Title: Proteins co-purifying with tagged human claudin-18.1 in dog MDCK-C7 kidney epithelial cells

MDCK-C7 dog kidney epithelial cells expressing human claudin-18 isoform 1 with an N-terminal yellow or cyan fluorescent protein tag were lysed, and the claudin was captured with an anti-GFP nanobody. Co-purifying proteins were quantified by label-free mass spectrometry relative to pull-downs of cytosolic GFP. Claudin-18.1 is the lung isoform of claudin-18, and claudin-18.2 is the stomach isoform.

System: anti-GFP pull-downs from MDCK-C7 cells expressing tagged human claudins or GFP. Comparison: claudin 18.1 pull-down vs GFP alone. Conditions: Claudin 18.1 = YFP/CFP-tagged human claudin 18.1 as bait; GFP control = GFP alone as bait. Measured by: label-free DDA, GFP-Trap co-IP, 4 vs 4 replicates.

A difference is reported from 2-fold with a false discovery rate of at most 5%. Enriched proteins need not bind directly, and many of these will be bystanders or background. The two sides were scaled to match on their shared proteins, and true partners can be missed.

Of 1815 proteins compared, 247 were enriched.

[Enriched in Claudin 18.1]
Hydroxy-delta-5-steroid dehydrogenase, 3 beta- and steroid delta-isomerase 7 (HSD3B7): 650x, 4/4 agree; Saccharopine dehydrogenase (putative) (SCCPDH): 9.8x, 4/4 agree; Ankyrin repeat domain 22 (ANKRD22): 9.2x, 4/4 agree; Derlin (DERL2): 7.3x, 4/4 agree; Ectonucleoside triphosphate diphosphohydrolase 3 (ENTPD3): 6.9x, 4/4 agree; Diacylglycerol kinase (DGKE): 6.7x, 4/4 agree; Flotillin 1 (FLOT1): 6.3x, 4/4 agree; Retinol dehydrogenase 14 (RDH14): 5.9x, 4/4 agree; Hydroxysteroid 17-beta dehydrogenase 7 (HSD17B7): 5.4x, 4/4 agree; Fatty acid desaturase 3 (FADS3): 5.1x, 4/4 agree; Lysophosphatidylglycerol acyltransferase 1 (LPGAT1): 5x, 4/4 agree; Presenilin associated rhomboid like (PARL): 5x, 4/4 agree; Sideroflexin (SFXN3): 4.7x, 4/4 agree; Solute carrier family 2 member 1 (SLC2A1): 4.6x, 4/4 agree; Thioredoxin related transmembrane protein 3 (TMX3): 4.5x, 4/4 agree; OXA1L, mitochondrial inner membrane protein (OXA1L): 4.5x, 4/4 agree; Oxysterol-binding protein (OSBPL8): 4.4x, 4/4 agree; Signal peptidase complex subunit 1 (SPCS1): 4.3x, 4/4 agree; Solute carrier family 25 member 13 (SLC25A13): 4.3x, 4/4 agree; Solute carrier family 25 member 12 (SLC25A12): 4.3x, 4/4 agree.
Signal peptidase complex catalytic subunit SEC11A (SEC11A): 4.2x, 4/4 agree; Beta-1,4-galactosyltransferase 4 (B4GALT4): 4.2x, 4/4 agree; Uncharacterized protein (J9NZZ6): 4.2x, 4/4 agree; ALG2, alpha-1,3/1,6-mannosyltransferase (ALG2): 4.1x, 4/4 agree; MICOS complex subunit (APOOL): 4.1x, 4/4 agree; Dehydrogenase/reductase 7B (DHRS7B): 4x, 4/4 agree; Solute carrier family 25 member 1 (SLC25A1): 4x, 4/4 agree; Protein transport protein Sec61 subunit gamma (SEC61G): 4x, 4/4 agree; Glutathione peroxidase (GPX8): 3.9x, 4/4 agree; Cationic amino acid transporter 1 (SLC7A1): 3.9x, 4/4 agree; Transmembrane 9 superfamily member (TM9SF3): 3.9x, 4/4 agree; ATP binding cassette subfamily A member 8 (ABCA8): 3.8x, 4/4 agree; Oxysterol-binding protein (OSBPL5): 3.8x, 4/4 agree; Endoplasmic reticulum to nucleus signaling 1 (ERN1): 3.7x, 4/4 agree; Transmembrane protein 126B (TMEM126B): 3.7x, 4/4 agree; CDP-diacylglycerol--glycerol-3-phosphate 3-phosphatidyltransferase (PGS1): 3.7x, 4/4 agree; Alkyl transferase (DHDDS): 3.7x, 4/4 agree; RAP1A, member of RAS oncogene family (RAP1A): 3.7x, 4/4 agree; Lamin B receptor (LBR): 3.7x, 4/4 agree; Histocompatibility minor 13 (HM13): 3.6x, 4/4 agree.
ATP binding cassette subfamily D member 3 (ABCD3): 3.6x, 4/4 agree; Uncharacterized protein (RAP1B): 3.6x, 4/4 agree; Stomatin (STOM): 3.5x, 4/4 agree; NADH dehydrogenase [ubiquinone] 1 subunit C2 (NDUFC2): 3.5x, 4/4 agree; CDP-diacylglycerol--inositol 3-phosphatidyltransferase (CDIPT): 3.5x, 4/4 agree; Cadherin 17 (CDH17): 3.5x, 4/4 agree; Mitochondrial calcium uniporter (MCU): 3.5x, 4/4 agree; Receptor protein serine/threonine kinase (TGFBR1): 3.4x, 4/4 agree; MICOS complex subunit MIC60 (IMMT): 3.4x, 4/4 agree; NADH:ubiquinone oxidoreductase subunit A13 (NDUFA13): 3.4x, 2/2 agree; Dolichyl-phosphate mannosyltransferase subunit 1, catalytic (DPM1): 3.4x, 4/4 agree; Family with sequence similarity 162 member A (FAM162A): 3.4x, 4/4 agree; Methyltransferase like 7A (METTL7A): 3.4x, 4/4 agree; Uncharacterized protein (STX16): 3.4x, 4/4 agree; Vacuolar protein sorting 45 homolog (VPS45): 3.3x, 4/4 agree; Tyrosine-protein phosphatase non-receptor type (PTPN2): 3.3x, 4/4 agree; Progesterone receptor membrane component 2 (PGRMC2): 3.2x, 4/4 agree; Anoctamin (ANO10): 3.2x, 4/4 agree; O-acyltransferase (DGAT1): 3.2x, 4/4 agree; Vesicle associated membrane protein 5 (VAMP5): 3.2x, 4/4 agree.
Xg glycoprotein (Xg blood group) (XG): 3.1x, 4/4 agree; Phospholipid-transporting ATPase (ATP11A): 3.1x, 4/4 agree; Trans-2,3-enoyl-CoA reductase (TECR): 3.1x, 4/4 agree; Cytochrome c (CYCS): 3.1x, 4/4 agree; Malectin (MLEC): 3x, 4/4 agree; Phosphatidylserine synthase 1 (PTDSS1): 3x, 4/4 agree; Tetraspanin (UPK1B): 3x, 4/4 agree; Phosphatidylserine decarboxylase proenzyme, mitochondrial (PISD): 3x, 4/4 agree; SPG7, paraplegin matrix AAA peptidase subunit (SPG7): 3x, 4/4 agree; Signal peptidase complex subunit 3 (SPCS3): 3x, 4/4 agree; Endoplasmic reticulum-golgi intermediate compartment 1 (ERGIC1): 3x, 4/4 agree; Cell division control protein 42 homolog (CDC42): 3x, 4/4 agree; Ras-related protein Rab-5A (RAB5A): 3x, 4/4 agree; Inositol 1,4,5-trisphosphate receptor type 2 (ITPR2): 2.9x, 4/4 agree; Adipocyte plasma membrane associated protein (APMAP): 2.9x, 4/4 agree; Calpain 5 (CAPN5): 2.9x, 4/4 agree; EPH receptor A2 (EPHA2): 2.9x, 4/4 agree; Protein transport protein Sec61 subunit beta (SEC61B): 2.9x, 4/4 agree; Sphingomyelin phosphodiesterase 2 (SMPD2): 2.9x, 4/4 agree; Ceramide synthase 2 (CERS2): 2.9x, 4/4 agree.
MICOS complex subunit (CHCHD3): 2.9x, 4/4 agree; Leucine rich repeat containing 8 VRAC subunit A (LRRC8A): 2.9x, 4/4 agree; Protein YIPF (YIPF5): 2.8x, 4/4 agree; K-Cl cotransporter (SLC12A4): 2.8x, 4/4 agree; Ras-related C3 botulinum toxin substrate 1 (RAC1): 2.8x, 4/4 agree; IlvB acetolactate synthase like (ILVBL): 2.8x, 4/4 agree; VAMP associated protein A (VAPA): 2.8x, 4/4 agree; Abhydrolase domain containing 16A (ABHD16A): 2.8x, 4/4 agree; Ras-related protein Rab-5C (RAB5C): 2.8x, 4/4 agree; Palmitoyltransferase (ZDHHC20): 2.8x, 4/4 agree; CDGSH iron sulfur domain 2 (CISD2): 2.8x, 4/4 agree; Calcium load-activated calcium channel (TMCO1): 2.7x, 4/4 agree; Anion exchange protein (SLC4A2): 2.7x, 4/4 agree; Uncharacterized protein (NDUFA9): 2.7x, 4/4 agree; Galactosylgalactosylxylosylprotein 3-beta-glucuronosyltransferase (B3GAT3): 2.7x, 4/4 agree; Guanine nucleotide-binding protein G(I)/G(S)/G(T) subunit beta-1 (GNB1): 2.7x, 4/4 agree; Lunapark, ER junction formation factor (LNPK): 2.7x, 4/4 agree; Tyrosine-protein kinase (LYN): 2.7x, 4/4 agree; CD99 molecule (CD99): 2.6x, 4/4 agree; Yip1 domain family member 3 (YIPF3): 2.6x, 4/4 agree.
Uncharacterized protein (PTK7): 2.6x, 4/4 agree; Vesicle associated membrane protein 3 (VAMP3): 2.6x, 4/4 agree; Solute carrier family 25 member 5 (SLC25A5): 2.6x, 4/4 agree; Transmembrane protein 120A (TMEM120A): 2.6x, 4/4 agree; Peptidylprolyl isomerase (FKBP11): 2.6x, 4/4 agree; Methyltransferase like 9 (METTL9): 2.6x, 4/4 agree; Family with sequence similarity 177 member A1 (FAM177A1): 2.6x, 4/4 agree; ATP binding cassette subfamily B member 10 (ABCB10): 2.6x, 4/4 agree; rRNA adenine N(6)-methyltransferase (TFB2M): 2.6x, 4/4 agree; RAB5B, member RAS oncogene family (RAB5B): 2.5x, 4/4 agree; Transmembrane protein 165 (TMEM165): 2.5x, 4/4 agree; PRA1 family protein (PRAF2): 2.5x, 4/4 agree; Fas associated factor family member 2 (FAF2): 2.5x, 4/4 agree; Transmembrane protein 33 (TMEM33): 2.5x, 4/4 agree; Inositol 1,4,5-trisphosphate receptor type 3 (ITPR3): 2.5x, 4/4 agree; ADP ribosylation factor like GTPase 6 interacting protein 6 (ARL6IP6): 2.5x, 4/4 agree; ALG5, dolichyl-phosphate beta-glucosyltransferase (ALG5): 2.5x, 4/4 agree; IWS1, SUPT6H interacting protein (IWS1): 2.5x, 4/4 agree; Pyrroline-5-carboxylate reductase (PYCR2): 2.5x, 4/4 agree; Late endosomal/lysosomal adaptor, MAPK and MTOR activator 1 (LAMTOR1): 2.5x, 4/4 agree.
Transmembrane protein 131 (TMEM131): 2.5x, 2/2 agree; Phospholipid phosphatase 6 (PLPP6): 2.5x, 4/4 agree; Retinol dehydrogenase 13 (RDH13): 2.4x, 4/4 agree; Membrane bound O-acyltransferase domain containing 7 (MBOAT7): 2.4x, 4/4 agree; UDP-glucose glycoprotein glucosyltransferase 1 (UGGT1): 2.4x, 4/4 agree; Protein RER1 (RER1): 2.4x, 4/4 agree; TAR DNA binding protein (TARDBP): 2.4x, 4/4 agree; RAP2B, member of RAS oncogene family (RAP2B): 2.4x, 4/4 agree; Solute carrier family 25 member 11 (SLC25A11): 2.4x, 4/4 agree; Tripartite motif containing 4 (TRIM4): 2.4x, 4/4 agree; Carboxypeptidase D (CPD): 2.4x, 4/4 agree; Nuclear transcription factor, X-box binding like 1 (NFXL1): 2.4x, 4/4 agree; Transmembrane protein 41B (TMEM41B): 2.4x, 3/3 agree; Dehydrogenase/reductase 13 (DHRS13): 2.4x, 4/4 agree; Derlin (DERL1): 2.4x, 4/4 agree; Mitochondrial import inner membrane translocase subunit TIM23 (TIMM23B): 2.4x, 4/4 agree; Golgi SNAP receptor complex member 1 (GOSR1): 2.4x, 4/4 agree; Fibronectin type III domain containing 3B (FNDC3B): 2.4x, 4/4 agree; ATPase family, AAA domain containing 1 (ATAD1): 2.3x, 4/4 agree; Vesicle associated membrane protein 8 (VAMP8): 2.3x, 4/4 agree.
RAB43, member RAS oncogene family (RAB43): 2.3x, 4/4 agree; Dishevelled associated activator of morphogenesis 1 (DAAM1): 2.3x, 4/4 agree; Transmembrane and tetratricopeptide repeat containing 3 (TMTC3): 2.3x, 4/4 agree; Ras-related protein Rab-11A (RAB11A): 2.3x, 4/4 agree; Thymopoietin (TMPO): 2.3x, 4/4 agree; Lysophosphatidylcholine acyltransferase 4 (LPCAT4): 2.3x, 4/4 agree; AUP1, lipid droplet regulating VLDL assembly factor (AUP1): 2.3x, 4/4 agree; Selenoprotein S (SELENOS): 2.3x, 4/4 agree; G protein subunit beta 2 (GNB2): 2.3x, 4/4 agree; Syntaxin-binding protein 2 (STXBP2): 2.2x, 4/4 agree; Signal peptidase complex subunit 2 (SPCS2): 2.2x, 4/4 agree; Neuropilin (NRP2): 2.2x, 4/4 agree; Bromodomain adjacent to zinc finger domain 1B (BAZ1B): 2.2x, 4/4 agree; Uncharacterized protein (PDIA6): 2.2x, 4/4 agree; Ring finger protein 5 (RNF5): 2.2x, 4/4 agree; Voltage dependent anion channel 2 (VDAC2): 2.2x, 4/4 agree; NADH:ubiquinone oxidoreductase complex assembly factor 4 (NDUFAF4): 2.2x, 4/4 agree; Metaxin 1 (MTX1): 2.2x, 4/4 agree; Caveolin-2 (CAV2): 2.2x, 4/4 agree; Signal sequence receptor subunit 4 (SSR4): 2.2x, 4/4 agree.
Chromosome 6 C16orf58 homolog (C6H16orf58): 2.2x, 4/4 agree; Membrane associated ring-CH-type finger 5 (MARCH5): 2.2x, 4/4 agree; DnaJ homolog subfamily C member 1 (DNAJC1): 2.2x, 4/4 agree; Exonuclease 3-5 domain containing 2 (EXD2): 2.2x, 4/4 agree; Ubiquinol-cytochrome c reductase complex III subunit VII (UQCRQ): 2.2x, 4/4 agree; HscB mitochondrial iron-sulfur cluster cochaperone (HSCB): 2.2x, 4/4 agree; EPH receptor A1 (EPHA1): 2.1x, 4/4 agree; Guanine nucleotide-binding protein G(i) subunit alpha-2 (GNAI2): 2.1x, 4/4 agree; Amino acid transporter (SLC1A5): 2.1x, 4/4 agree; RAS like proto-oncogene A (RALA): 2.1x, 4/4 agree; Nicotinamide nucleotide transhydrogenase (NNT): 2.1x, 4/4 agree; CDK5 regulatory subunit associated protein 3 (CDK5RAP3): 2.1x, 4/4 agree; Uncharacterized protein (PIGO): 2.1x, 4/4 agree; Cell cycle control protein (TMEM30A): 2.1x, 4/4 agree; Solute carrier family 1 member 4 (SLC1A4): 2.1x, 4/4 agree; Protein kinase, membrane associated tyrosine/threonine 1 (PKMYT1): 2.1x, 4/4 agree; OCIA domain containing 1 (OCIAD1): 2.1x, 4/4 agree; Uncharacterized protein (WIZ): 2.1x, 4/4 agree; CUGBP Elav-like family member 1 (CELF1): 2.1x, 4/4 agree; Uncharacterized protein (SLC25A3): 2.1x, 4/4 agree.
ATP binding cassette subfamily C member 4 (ABCC4): 2.1x, 4/4 agree; Uncharacterized protein (PEX14): 2x, 4/4 agree; RAB1B, member RAS oncogene family (RAB1B): 2x, 4/4 agree; Pleckstrin homology domain containing A5 (PLEKHA5): 2x, 4/4 agree; Prohibitin 2 (PHB2): 2x, 4/4 agree; Uncharacterized protein (NDUFA7): 2x, 4/4 agree; Induced myeloid leukemia cell differentiation protein Mcl-1 homolog (MCL1): 2x, 4/4 agree; Solute carrier family 30 member 9 (SLC30A9): 2x, 4/4 agree; Cytochrome b-c1 complex subunit 7 (UQCRB): 2x, 4/4 agree; Dolichyl-diphosphooligosaccharide--protein glycosyltransferase 48 kDa subunit (DDOST): 2x, 4/4 agree; U3 small nucleolar RNA-associated protein 11 (UTP11): 2x, 4/4 agree; Uncharacterized protein (PVR): 2x, 4/4 agree; Cation-transporting ATPase (ATP13A1): 2x, 4/4 agree.

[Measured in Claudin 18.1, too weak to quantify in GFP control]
Crystallin beta-gamma domain containing 2 (CRYBG2): 4/4 replicates; Lipase maturation factor (LMF2): 4/4 replicates; Chromosome 15 open reading frame 48 (C15orf48): 4/4 replicates; Uncharacterized protein (MUC1): 4/4 replicates; Cytochrome c oxidase assembly factor 1 homolog (COA1): 4/4 replicates; Potassium two pore domain channel subfamily K member 1 (KCNK1): 4/4 replicates; Lamin B2 (LMNB2): 4/4 replicates; Armadillo repeat-containing protein 1 (ARMC1): 4/4 replicates; Transmembrane protein 45B (TMEM45B): 4/4 replicates; Choline phosphotransferase 1 (CHPT1): 4/4 replicates; Uncharacterized protein (SYNJ2BP): 4/4 replicates; MICOS complex subunit MIC13 (C20H19orf70): 4/4 replicates; Translocase of inner mitochondrial membrane 29 (TIMM29): 4/4 replicates; Transmembrane protein 199 (TMEM199): 4/4 replicates; Yip1 interacting factor homolog B, membrane trafficking protein (YIF1B): 4/4 replicates; Phosphatidylinositol glycan anchor biosynthesis class X (PIGX): 4/4 replicates; Palmitoyltransferase (ZDHHC6): 4/4 replicates; SCO1, cytochrome c oxidase assembly protein (SCO1): 4/4 replicates; CKLF like MARVEL transmembrane domain containing 4 (CMTM4): 4/4 replicates.
CKLF like MARVEL transmembrane domain containing 6 (CMTM6): 4/4 replicates; Uncharacterized protein (PTP4A1): 4/4 replicates; CLPTM1 like (CLPTM1L): 4/4 replicates; Lysocardiolipin acyltransferase 1 (LCLAT1): 4/4 replicates; Cyclin and CBS domain divalent metal cation transport mediator 4 (CNNM4): 4/4 replicates; NADH-cytochrome b5 reductase (CYB5R1): 4/4 replicates; TNF receptor superfamily member 12A (TNFRSF12A): 4/4 replicates; Galactose-3-O-sulfotransferase 2 (GAL3ST2): 4/4 replicates; Cytochrome P450 family 20 subfamily A member 1 (CYP20A1): 4/4 replicates; Reticulophagy regulator 1 (RETREG1): 4/4 replicates; Basal cell adhesion molecule (BCAM): 4/4 replicates; Golgi apparatus membrane protein TVP23 homolog (TVP23B): 4/4 replicates; SAMM50 sorting and assembly machinery component (SAMM50): 4/4 replicates; Major facilitator superfamily domain containing 10 (MFSD10): 4/4 replicates; ER lipid raft associated 2 (ERLIN2): 4/4 replicates; Suv3 like RNA helicase (SUPV3L1): 4/4 replicates; Ring finger protein 149 (RNF149): 4/4 replicates; Endothelin converting enzyme 1 (ECE1): 4/4 replicates; NADH:ubiquinone oxidoreductase subunit B4 (NDUFB4): 4/4 replicates.
Sperm antigen with calponin homology and coiled-coil domains 1 (SPECC1): 4/4 replicates; Glycosylphosphatidylinositol anchor attachment 1 (GPAA1): 4/4 replicates; ST6 beta-galactoside alpha-2,6-sialyltransferase 1 (ST6GAL1): 4/4 replicates; Palmitoyltransferase (ZDHHC13): 4/4 replicates; Vesicular integral-membrane protein VIP36 (LMAN2): 4/4 replicates; Sodium/potassium-transporting ATPase subunit beta-1 (ATP1B1): 4/4 replicates; Frizzled-6 (FZD6): 4/4 replicates; Palmitoyltransferase (ZDHHC3): 4/4 replicates; Protein YIPF (YIPF4): 4/4 replicates; Sperm specific antigen 2 (ITPRID2): 4/4 replicates; Epiregulin (EREG): 4/4 replicates; Glycosylated lysosomal membrane protein (GLMP): 4/4 replicates; Uncharacterized protein (MGAT1): 4/4 replicates; Cytohesin 3 (CYTH3): 4/4 replicates; Ring finger protein 169 (RNF169): 4/4 replicates; Uncharacterized protein (METTL17): 4/4 replicates.

Many of the enriched proteins are ER membrane enzymes and machinery, including HSD3B7, HSD17B7, RDH14, DERL2, the signal peptidase subunits SPCS1 and SEC11A, and SEC61G. Flotillin-1, a marker of membrane rafts, is also raised. Claudin-18 itself is not reported in this table, so capture of the bait cannot be confirmed directly.